# PC 17:0_24:1

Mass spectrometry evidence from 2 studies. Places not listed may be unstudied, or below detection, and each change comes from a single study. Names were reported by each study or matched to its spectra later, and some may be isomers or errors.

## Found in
- liver (Mus musculus)	1 study
- blood plasma (Mus musculus)	1 study

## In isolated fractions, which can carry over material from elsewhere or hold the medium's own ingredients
- skeletal muscle, mitochondria (Mus musculus)	1 study